**R3hcc1 – R3H domain and coiled-coil containing 1, Rattus norvegicus**

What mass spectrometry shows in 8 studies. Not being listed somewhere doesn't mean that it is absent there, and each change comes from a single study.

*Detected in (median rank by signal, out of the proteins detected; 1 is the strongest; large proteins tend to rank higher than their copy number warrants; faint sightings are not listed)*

spermatids — no. 1400 of 4200 (1 study)
heart primordium — no. 2200 of 7200 (1 study)
spermatocytes — no. 1900 of 4300 (1 study)
primitive heart tube — no. 2800 of 7100 (1 study)
cultured neuronal cells — no. 3500 of 6300 (1 study)
testis — no. 3500 of 5600 (1 study)
spinal cord — no. 4600 of 7100 (1 study)
hippocampus — no. 5500 of 8900 (2 studies, 5100 to 5900)
INS-1E cells — no. 6700 of 10000 (1 study)

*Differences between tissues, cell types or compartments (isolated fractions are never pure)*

cytoplasm vs total lysate — Rattus norvegicus INS-1E cells — 2.4-fold higher (n=3)